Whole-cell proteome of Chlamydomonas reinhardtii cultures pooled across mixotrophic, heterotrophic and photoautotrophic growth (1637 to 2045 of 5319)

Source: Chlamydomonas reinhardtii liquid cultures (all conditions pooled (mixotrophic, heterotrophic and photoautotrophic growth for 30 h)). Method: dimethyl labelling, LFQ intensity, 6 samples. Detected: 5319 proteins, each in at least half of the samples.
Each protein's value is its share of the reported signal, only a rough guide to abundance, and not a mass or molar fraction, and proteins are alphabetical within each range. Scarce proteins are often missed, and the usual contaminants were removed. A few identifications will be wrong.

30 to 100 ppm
gene_name,name
CAH1,Carbonic anhydrase 1
CFAP20,Cilia- and flagella-associated protein 20
CHLREDRAFT_174358,1-acyl-sn-glycerol-3-phosphate acyltransferase CHLREDRAFT_174358
CHLRE_01g002400v5,Fungal lipase-type domain-containing protein
CHLRE_01g004124v5,TmcB/TmcC TPR repeats domain-containing protein
CHLRE_01g005850v5,Corrinoid adenosyltransferase MMAB
CHLRE_01g005950v5,FAD-binding FR-type domain-containing protein
CHLRE_01g007600v5,Chalcone-flavonone isomerase family protein
CHLRE_01g007774v5,RING-type domain-containing protein
CHLRE_01g011300v5,Carboxypeptidase
CHLRE_01g013300v5,Protease Do-like PDZ domain-containing protein
CHLRE_01g014050v5,C3H1-type domain-containing protein
CHLRE_01g018200v5,PHD-type domain-containing protein
CHLRE_01g020305v5,Uncharacterized protein
CHLRE_01g022500v5,Uncharacterized protein
CHLRE_01g022650v5,Beta-ureidopropionase
CHLRE_01g023150v5,DNA replication licensing factor MCM5
CHLRE_01g023787v5,ABC transporter domain-containing protein
CHLRE_01g024950v5,Uncharacterized protein
CHLRE_01g025767v5,Sfi1 spindle body domain-containing protein
CHLRE_01g028650v5,Aminoglycoside phosphotransferase domain-containing protein
CHLRE_01g029450v5,FACT complex subunit SSRP1
CHLRE_01g042200v5,Uncharacterized protein
CHLRE_01g049900v5,Uncharacterized protein
CHLRE_01g051100v5,SKI-interacting protein SKIP SNW domain-containing protein
CHLRE_01g056331v5,DJ-1/PfpI domain-containing protein
CHLRE_02g074650v5,ACB domain-containing protein
CHLRE_02g075150v5,DNA-directed RNA polymerase subunit beta
CHLRE_02g075650v5,Uncharacterized protein
CHLRE_02g076300v5,Uroporphyrinogen decarboxylase
CHLRE_02g077401v5,Uncharacterized protein
CHLRE_02g077550v5,Pherophorin domain-containing protein
CHLRE_02g077850v5,Uncharacterized protein
CHLRE_02g078507v5,Uncharacterized protein
CHLRE_02g079300v5,Uncharacterized protein
CHLRE_02g080150v5,Flagellar associated protein
CHLRE_02g083600v5,Obg-like ATPase 1
CHLRE_02g086600v5,Uncharacterized protein
CHLRE_02g086700v5,Conserved oligomeric Golgi complex subunit 7
CHLRE_02g086850v5,Uncharacterized protein
CHLRE_02g086887v5,Peptidase S59 domain-containing protein
CHLRE_02g087100v5,Uncharacterized protein
CHLRE_02g091150v5,COP-II coat subunit
CHLRE_02g092550v5,STI1 domain-containing protein
CHLRE_02g094450v5,Pherophorin domain-containing protein
CHLRE_02g095077v5,CBS domain-containing protein
CHLRE_02g095122v5,peptidylprolyl isomerase
CHLRE_02g097250v5,Importin N-terminal domain-containing protein
CHLRE_02g098800v5,Endoplasmic reticulum resident protein 29 C-terminal domain-containing protein
CHLRE_02g100200v5,Mitochondrial NADH:ubiquinone oxidoreductase 19 kDa subunit
CHLRE_02g103550v5,Uncharacterized protein
CHLRE_02g104650v5,RRM domain-containing protein
CHLRE_02g105500v5,Peptidase M20 dimerisation domain-containing protein
CHLRE_02g105950v5,Flagellar associated protein 174
CHLRE_02g107350v5,AAA+ ATPase domain-containing protein
CHLRE_02g108450v5,Uncharacterized protein
CHLRE_02g117050v5,Protein kinase domain-containing protein
CHLRE_02g117250v5,Glycoside hydrolase family 42 N-terminal domain-containing protein
CHLRE_02g119450v5,O-fucosyltransferase family protein
CHLRE_02g141500v5,Uncharacterized protein
CHLRE_02g141550v5,Lon N-terminal domain-containing protein
CHLRE_02g141606v5,Dynein axonemal heavy chain 7
CHLRE_02g147100v5,Uncharacterized protein
CHLRE_02g147850v5,Uncharacterized protein
CHLRE_03g145107v5,Kinesin-like protein
CHLRE_03g149650v5,"carotenoid 9,10-dioxygenase"
CHLRE_03g154600v5,Uncharacterized protein
CHLRE_03g155650v5,Clathrin light chain
CHLRE_03g164300v5,Uncharacterized protein
CHLRE_03g164350v5,palmitoyl-protein hydrolase
CHLRE_03g164700v5,Uncharacterized protein
CHLRE_03g167550v5,Centrosomal protein of 290kDa coiled-coil region domain-containing protein
CHLRE_03g170350v5,Uncharacterized protein
CHLRE_03g171050v5,Glycoside hydrolase
CHLRE_03g175250v5,Squalene synthase
CHLRE_03g176400v5,Protein kinase domain-containing protein
CHLRE_03g176651v5,MPN domain-containing protein
CHLRE_03g178100v5,Flagellar associated protein
CHLRE_03g178400v5,Uncharacterized protein
CHLRE_03g179901v5,Uncharacterized protein
CHLRE_03g181200v5,methylcrotonoyl-CoA carboxylase
CHLRE_03g182350v5,Uncharacterized protein
CHLRE_03g182600v5,Uncharacterized protein
CHLRE_03g189500v5,Uncharacterized protein
CHLRE_03g191850v5,Ketoreductase domain-containing protein
CHLRE_03g197350v5,Uncharacterized protein
CHLRE_03g197650v5,Plastid lipid-associated protein/fibrillin conserved domain-containing protein
CHLRE_03g199150v5,NAD-dependent epimerase/dehydratase domain-containing protein
CHLRE_03g199300v5,Activator of Hsp90 ATPase AHSA1-like N-terminal domain-containing protein
CHLRE_03g199983v5,Serine/threonine-protein phosphatase
CHLRE_03g201100v5,AAA+ ATPase domain-containing protein
CHLRE_03g201400v5,PPM-type phosphatase domain-containing protein
CHLRE_03g203750v5,Conserved oligomeric Golgi complex subunit 3
CHLRE_03g204650v5,Mitochondrial NADH:ubiquinone oxidoreductase 13 kDa subunit
CHLRE_03g204950v5,SAP domain-containing protein
CHLRE_03g207825v5,Translation initiation factor eIF2B subunit gamma
CHLRE_03g208100v5,RNB domain-containing protein
CHLRE_04g213251v5,Uncharacterized protein
CHLRE_04g217910v5,Uncharacterized protein
CHLRE_04g217929v5,Sulfite oxidase
CHLRE_04g217933v5,Uncharacterized protein
CHLRE_04g221550v5,Uncharacterized protein
CHLRE_04g225400v5,Uncharacterized protein
CHLRE_05g232752v5,Uncharacterized protein
CHLRE_05g234300v5,PCI domain-containing protein
CHLRE_05g234652v5,CobW C-terminal domain-containing protein
CHLRE_05g235550v5,Uncharacterized protein
CHLRE_05g240850v5,Uncharacterized protein
CHLRE_05g241450v5,SRP54-type proteins GTP-binding domain-containing protein
CHLRE_05g241750v5,Protein-serine/threonine kinase
CHLRE_05g243550v5,Uncharacterized protein
CHLRE_05g244800v5,NADH:ubiquinone oxidoreductase intermediate-associated protein 30 domain-containing protein
CHLRE_05g247950v5,Uncharacterized protein
CHLRE_06g250450v5,Uncharacterized protein
CHLRE_06g250950v5,Uncharacterized protein
CHLRE_06g255950v5,Uncharacterized protein
CHLRE_06g259600v5,Uncharacterized protein
CHLRE_06g260100v5,Uncharacterized protein
CHLRE_06g260350v5,J domain-containing protein
CHLRE_06g261500v5,GST N-terminal domain-containing protein
CHLRE_06g261650v5,Prefoldin subunit 3
CHLRE_06g262250v5,Uncharacterized protein
CHLRE_06g267200v5,"NADH:ubiquinone oxidoreductase 20,9 kD-like subunit"
CHLRE_06g267350v5,Amidinotransferase
CHLRE_06g270250v5,Uncharacterized protein
CHLRE_06g270750v5,Uncharacterized protein
CHLRE_06g274700v5,Ubiquitin thioesterase OTU
CHLRE_06g275450v5,Protein kinase domain-containing protein
CHLRE_06g277100v5,Saccharopine dehydrogenase NADP binding domain-containing protein
CHLRE_06g278086v5,Uncharacterized protein
CHLRE_06g278097v5,Uncharacterized protein
CHLRE_06g278098v5,Uncharacterized protein
CHLRE_06g278116v5,Cytidyltransferase-like domain-containing protein
CHLRE_06g278168v5,Fe/B12 periplasmic-binding domain-containing protein
CHLRE_06g278188v5,NADH dehydrogenase [ubiquinone] 1 beta subcomplex subunit 7
CHLRE_06g278203v5,Uncharacterized protein
CHLRE_06g278236v5,Methyltransferase type 11 domain-containing protein
CHLRE_06g279250v5,WIBG Mago-binding domain-containing protein
CHLRE_06g279850v5,NAD(P)-binding domain-containing protein
CHLRE_06g280850v5,Proteasome subunit beta
CHLRE_06g281350v5,Lon protease homolog
CHLRE_06g282900v5,Uncharacterized protein
CHLRE_06g283500v5,Uncharacterized protein
CHLRE_06g284550v5,NusG-like N-terminal domain-containing protein
CHLRE_06g288500v5,Nucleotide-diphospho-sugar transferase domain-containing protein
CHLRE_06g292000v5,VHS domain-containing protein
CHLRE_06g292700v5,Uncharacterized protein
CHLRE_06g296600v5,Lumazine-binding domain-containing protein
CHLRE_06g296983v5,SUMO-activating enzyme subunit
CHLRE_06g300800v5,Uncharacterized protein
CHLRE_06g302750v5,Serine-threonine kinase receptor-associated protein
CHLRE_06g302850v5,DUF7798 domain-containing protein
CHLRE_06g303300v5,Peptidyl-prolyl cis-trans isomerase CYP38-like PsbQ-like domain-containing protein
CHLRE_06g306050v5,Protein kinase domain-containing protein
CHLRE_06g308450v5,Uncharacterized protein
CHLRE_07g314100v5,Ribosomal protein L1
CHLRE_07g314900v5,ATP-dependent RNA helicase
CHLRE_07g315100v5,Thioredoxin domain-containing protein
CHLRE_07g315150v5,Uncharacterized protein
CHLRE_07g316850v5,DNA replication licensing factor MCM4
CHLRE_07g321300v5,YdbS-like PH domain-containing protein
CHLRE_07g323950v5,Fe2OG dioxygenase domain-containing protein
CHLRE_07g326800v5,Serine/threonine-protein phosphatase 5
CHLRE_07g329650v5,DUF924 domain-containing protein
CHLRE_07g330100v5,dolichyl-diphosphooligosaccharide--protein glycotransferase
CHLRE_07g332500v5,Glycosyltransferase
CHLRE_07g336750v5,Uncharacterized protein
CHLRE_07g336850v5,Macro domain-containing protein
CHLRE_07g338000v5,DNA replication licensing factor MCM2
CHLRE_07g339250v5,WH1 domain-containing protein
CHLRE_07g344050v5,U3 small nucleolar RNA-associated protein 13 C-terminal domain-containing protein
CHLRE_07g344900v5,Uncharacterized protein
CHLRE_07g345500v5,Uncharacterized protein
CHLRE_07g347050v5,EF-hand domain-containing protein
CHLRE_07g349350v5,Uncharacterized protein
CHLRE_07g354200v5,glyceraldehyde-3-phosphate dehydrogenase (NADP(+)) (phosphorylating)
CHLRE_07g356850v5,UspA domain-containing protein
CHLRE_08g364700v5,RRM domain-containing protein
CHLRE_08g365600v5,thiamine phosphate synthase
CHLRE_08g366150v5,Uncharacterized protein
CHLRE_08g373450v5,"1,4-alpha-glucan branching enzyme"
CHLRE_08g375500v5,glutamine--fructose-6-phosphate transaminase (isomerizing)
CHLRE_08g377200v5,Uncharacterized protein
CHLRE_08g378250v5,protein-histidine N-methyltransferase
CHLRE_08g378850v5,ribose-phosphate diphosphokinase
CHLRE_08g378900v5,NADH-ubiquinone oxidoreductase chain 3
CHLRE_08g382950v5,Uncharacterized protein
CHLRE_08g383650v5,Nuclear pore complex protein Nup85
CHLRE_08g384000v5,Cytochrome P450
CHLRE_08g384200v5,GB1/RHD3-type G domain-containing protein
CHLRE_08g384750v5,Alpha-amylase
CHLRE_08g384864v5,SH3 domain-containing protein
CHLRE_08g384900v5,Protein kinase domain-containing protein
CHLRE_09g386736v5,Cilia- and flagella-associated protein 44
CHLRE_09g390319v5,SEC7 domain-containing protein
CHLRE_09g390604v5,Uncharacterized protein
CHLRE_09g392655v5,C2 NT-type domain-containing protein
CHLRE_09g394251v5,Sperm-associated antigen 6
CHLRE_09g394399v5,Sas10 C-terminal domain-containing protein
CHLRE_09g394621v5,CBM20 domain-containing protein
CHLRE_09g394800v5,ADP/ATP translocase
CHLRE_09g395800v5,Uncharacterized protein
CHLRE_09g395880v5,Uncharacterized protein
CHLRE_09g396326v5,GYF domain-containing protein
CHLRE_09g396700v5,Probable acetate kinase
CHLRE_09g399178v5,MPN domain-containing protein
CHLRE_09g400553v5,Serine/threonine-protein kinase TOR
CHLRE_09g401145v5,Endonuclease/exonuclease/phosphatase domain-containing protein
CHLRE_09g402256v5,Uncharacterized protein
CHLRE_09g403182v5,S1 motif domain-containing protein
CHLRE_09g405400v5,Uncharacterized protein
CHLRE_09g406200v5,proline--tRNA ligase
CHLRE_09g407600v5,Thiaminase-2/PQQC domain-containing protein
CHLRE_09g408851v5,Uncharacterized protein
CHLRE_09g409850v5,Uncharacterized protein
CHLRE_09g412750v5,non-specific serine/threonine protein kinase
CHLRE_09g415600v5,CBM20 domain-containing protein
CHLRE_10g422000v5,tRNA (guanine(26)-N(2))-dimethyltransferase
CHLRE_10g422850v5,Xaa-Pro dipeptidyl-peptidase-like domain-containing protein
CHLRE_10g425700v5,Uncharacterized protein
CHLRE_10g425950v5,YbaK/aminoacyl-tRNA synthetase-associated domain-containing protein
CHLRE_10g432000v5,DNA damage-binding protein 1
CHLRE_10g432900v5,NADP-dependent oxidoreductase domain-containing protein
CHLRE_10g439550v5,Oxidation resistance protein 1
CHLRE_10g439600v5,Protein ROOT HAIR DEFECTIVE 3 homolog
CHLRE_10g441650v5,Vacuolar protein sorting-associated protein 13 VPS13 adaptor binding domain-containing protein
CHLRE_10g446550v5,V-type proton ATPase subunit F
CHLRE_10g452200v5,Virilizer N-terminal domain-containing protein
CHLRE_10g453900v5,peptidylprolyl isomerase
CHLRE_10g454734v5,"Chlorophyll a-b binding protein, chloroplastic"
CHLRE_10g455000v5,Protein kinase domain-containing protein
CHLRE_10g456250v5,Uncharacterized protein
CHLRE_10g462950v5,Uncharacterized protein
CHLRE_10g466850v5,peptidylprolyl isomerase
CHLRE_11g467576v5,SAP domain-containing protein
CHLRE_11g467597v5,ABC transporter domain-containing protein
CHLRE_11g467688v5,FAD-binding PCMH-type domain-containing protein
CHLRE_11g467699v5,SM/Sec1-family protein
CHLRE_11g467717v5,CN hydrolase domain-containing protein
CHLRE_11g467755v5,NAD(P)-binding domain-containing protein
CHLRE_11g474950v5,Uncharacterized protein
CHLRE_11g476200v5,C3H1-type domain-containing protein
CHLRE_11g476351v5,Uncharacterized protein
CHLRE_11g479200v5,Uncharacterized protein
CHLRE_11g480250v5,Fungal lipase-type domain-containing protein
CHLRE_11g482900v5,Uncharacterized protein
CHLRE_12g483600v5,Uncharacterized protein
CHLRE_12g487100v5,methionine--tRNA ligase
CHLRE_12g490650v5,Uncharacterized protein
CHLRE_12g492650v5,FAS1 domain-containing protein
CHLRE_12g497900v5,Uncharacterized protein
CHLRE_12g499800v5,Uncharacterized protein
CHLRE_12g503450v5,Uncharacterized protein
CHLRE_12g503500v5,Golgi apparatus protein 1
CHLRE_12g504950v5,Uricase
CHLRE_12g507150v5,Uncharacterized protein
CHLRE_12g507700v5,THO complex subunit 2
CHLRE_12g510300v5,UBC core domain-containing protein
CHLRE_12g511050v5,Uncharacterized protein
CHLRE_12g515250v5,FPL domain-containing protein
CHLRE_12g516450v5,Uncharacterized protein
CHLRE_12g517100v5,Chalcone-flavonone isomerase family protein
CHLRE_12g520200v5,CREG-like beta-barrel domain-containing protein
CHLRE_12g520550v5,Importin N-terminal domain-containing protein
CHLRE_12g522550v5,Kinesin-like protein
CHLRE_12g523150v5,Prefoldin subunit 5
CHLRE_12g525150v5,Uncharacterized protein
CHLRE_12g527550v5,Uncharacterized protein
CHLRE_12g529500v5,Putative rRNA methyltransferase
CHLRE_12g531100v5,proteasome endopeptidase complex
CHLRE_12g531450v5,Hydroxyproline O-arabinosyltransferase-like domain-containing protein
CHLRE_12g533800v5,Peptidyl-prolyl cis-trans isomerase
CHLRE_12g535350v5,Uncharacterized protein
CHLRE_12g536000v5,Phospholipid-transporting ATPase
CHLRE_12g536550v5,Uncharacterized protein
CHLRE_12g536600v5,Flagellar associated protein
CHLRE_12g537000v5,Cupin 2 conserved barrel domain-containing protein
CHLRE_12g537050v5,Uncharacterized protein
CHLRE_12g537550v5,Uncharacterized protein
CHLRE_12g537641v5,Uncharacterized protein
CHLRE_12g537671v5,SNF2 super family
CHLRE_12g538500v5,Small-subunit processome Utp12 domain-containing protein
CHLRE_12g541400v5,Ysc84 actin-binding domain-containing protein
CHLRE_12g541600v5,Ysc84 actin-binding domain-containing protein
CHLRE_12g543900v5,protein-tyrosine-phosphatase
CHLRE_12g544050v5,RRM domain-containing protein
CHLRE_12g546700v5,RRM domain-containing protein
CHLRE_12g547300v5,ABC transporter domain-containing protein
CHLRE_12g549300v5,Putative aquaporin
CHLRE_12g551050v5,Nucleoplasmin-like domain-containing protein
CHLRE_12g551950v5,Protein LHCP TRANSLOCATION DEFECT
CHLRE_12g552900v5,Uncharacterized protein
CHLRE_12g553700v5,DSBA-like thioredoxin domain-containing protein
CHLRE_12g554750v5,Ubiquitin-like domain-containing protein
CHLRE_12g555150v5,Putative NADH:ubiquinone oxidoreductase 17.8 kDa subunit
CHLRE_12g558650v5,Translation initiation factor eIF2B subunit delta
CHLRE_12g560450v5,Methyl-accepting transducer domain-containing protein
CHLRE_13g561850v5,Carbohydrate kinase PfkB domain-containing protein
CHLRE_13g562501v5,"Selenide, water dikinase"
CHLRE_13g563150v5,Uncharacterized protein
CHLRE_13g566700v5,RRM domain-containing protein
CHLRE_13g569200v5,Signal recognition particle 54 kDa protein
CHLRE_13g577850v5,Uncharacterized protein
CHLRE_13g578650v5,NAD(P)-binding domain-containing protein
CHLRE_13g579901v5,Protease Do-like PDZ domain-containing protein
CHLRE_13g581400v5,"ADP,ATP carrier protein"
CHLRE_13g584850v5,Uncharacterized protein
CHLRE_13g585100v5,VHS domain-containing protein
CHLRE_13g586350v5,Photolyase/cryptochrome alpha/beta domain-containing protein
CHLRE_13g586916v5,Uncharacterized protein
CHLRE_13g591400v5,pantothenate kinase
CHLRE_13g592150v5,DEAD-box ATP-dependent RNA helicase 21
CHLRE_13g602450v5,Uncharacterized protein
CHLRE_13g602650v5,Rhodanese domain-containing protein
CHLRE_13g603650v5,Uncharacterized protein
CHLRE_14g611950v5,Uncharacterized protein
CHLRE_14g614850v5,Flagellar associated protein
CHLRE_14g615000v5,Peptide-methionine (R)-S-oxide reductase
CHLRE_14g615050v5,Ubiquitin-like domain-containing protein
CHLRE_14g616100v5,FK506-binding protein
CHLRE_14g617050v5,Uncharacterized protein
CHLRE_14g620600v5,Pherophorin domain-containing protein
CHLRE_14g625500v5,Uncharacterized protein
CHLRE_14g626200v5,procollagen-proline 4-dioxygenase
CHLRE_14g627488v5,Uncharacterized protein
CHLRE_14g627576v5,AAA+ ATPase domain-containing protein
CHLRE_14g627850v5,4-hydroxy-tetrahydrodipicolinate reductase
CHLRE_14g628100v5,RRM domain-containing protein
CHLRE_14g628702v5,Proteasome activator Blm10 mid region domain-containing protein
CHLRE_14g630400v5,NADP-dependent oxidoreductase domain-containing protein
CHLRE_14g633650v5,PRP1 splicing factor N-terminal domain-containing protein
CHLRE_15g636300v5,CAP-Gly domain-containing protein
CHLRE_15g641000v5,RanBD1 domain-containing protein
CHLRE_16g656250v5,Uncharacterized protein
CHLRE_16g658075v5,Nudix hydrolase domain-containing protein
CHLRE_16g659150v5,RRM domain-containing protein
CHLRE_16g659600v5,CCAAT-binding factor domain-containing protein
CHLRE_16g660800v5,Tim44-like domain-containing protein
CHLRE_16g662902v5,Translation initiation factor eIF2B subunit beta
CHLRE_16g663400v5,Uncharacterized protein
CHLRE_16g663600v5,Major facilitator superfamily (MFS) profile domain-containing protein
CHLRE_16g664000v5,SET domain-containing protein
CHLRE_16g664850v5,Protein kinase domain-containing protein
CHLRE_16g665450v5,MIR domain-containing protein
CHLRE_16g665600v5,non-specific serine/threonine protein kinase
CHLRE_16g671000v5,FAD/NAD(P)-binding domain-containing protein
CHLRE_16g671900v5,Peptidyl-prolyl cis-trans isomerase
CHLRE_16g675350v5,tripeptidyl-peptidase II
CHLRE_16g675450v5,Short-chain dehydrogenase/reductase
CHLRE_16g675637v5,Small ubiquitin-related modifier
CHLRE_16g676350v5,AAA+ ATPase domain-containing protein
CHLRE_16g676450v5,Uncharacterized protein
CHLRE_16g677877v5,phytol kinase
CHLRE_16g679800v5,Dienelactone hydrolase domain-containing protein
CHLRE_16g680900v5,DNA-directed RNA polymerase subunit
CHLRE_16g683437v5,ELYS-like domain-containing protein
CHLRE_16g683793v5,Pescadillo homolog
CHLRE_16g685200v5,RRM domain-containing protein
CHLRE_16g685277v5,Uncharacterized protein
CHLRE_16g687182v5,SAM domain-containing protein
CHLRE_16g687518v5,Translation initiation factor eIF2B subunit alpha
CHLRE_16g687966v5,SAM domain-containing protein
CHLRE_16g692751v5,Uncharacterized protein
CHLRE_16g693700v5,UBC core domain-containing protein
CHLRE_17g702200v5,Uncharacterized protein
CHLRE_17g707250v5,Uncharacterized protein
CHLRE_17g707400v5,K Homology domain-containing protein
CHLRE_17g708000v5,PAS domain-containing protein
CHLRE_17g708350v5,Uncharacterized protein
CHLRE_17g709950v5,Uncharacterized protein
CHLRE_17g710100v5,Ribosome biogenesis protein WDR12 homolog
CHLRE_17g711650v5,CS domain-containing protein
CHLRE_17g715300v5,Polycystin cation channel PKD1/PKD2 domain-containing protein
CHLRE_17g722350v5,Uncharacterized protein
CHLRE_17g722650v5,Uncharacterized protein
CHLRE_17g725400v5,Uncharacterized protein
CHLRE_17g725750v5,TROVE domain-containing protein
CHLRE_17g732850v5,Thioredoxin domain-containing protein
CHLRE_17g733250v5,peptidylprolyl isomerase
CHLRE_17g738050v5,Uncharacterized protein
CHLRE_17g739752v5,AAA+ ATPase domain-containing protein
CHLRE_17g744447v5,P-type ATPase A domain-containing protein
CHLRE_17g744897v5,Uncharacterized protein
CHLRE_17g746597v5,Carboxypeptidase
CHLRE_18g748397v5,Uncharacterized protein
CHLRE_19g751247v5,ADP-ribosylation factor-like protein 2-binding protein
CHLRE_26g756597v5,Uncharacterized protein
CHLRE_36g759647v5,Sucrose phosphatase-like domain-containing protein
CHLRE_50g761397v5,Pre-PUA domain-containing protein
Cre01.g066552.t1.1,
Cre02.g082550.t1.2,
Cre02.g113400.t1.2,
Cre03.g156600.t1.2,
Cre06.g252000.t1.2,
Cre06.g270200.t1.1,
Cre08.g364650.t1.1,
Cre09.g390050.t1.2,
Cre10.g449250.t1.2,
Cre12.g499500.t1.1,
Cre12.g546550.t1.1,
Cre12.g561550.t1.2,
Cre17.g702500.t1.2,
D1BLIC,Cytoplasmic dynein 2 light intermediate chain 1
dnaaf10,Dynein axonemal assembly factor 10
RSP2,Flagellar radial spoke protein 2
RSP3,Flagellar radial spoke protein 3
RSP4,Flagellar radial spoke protein 4
RSP6,Flagellar radial spoke protein 6
ycf3,Photosystem I assembly protein Ycf3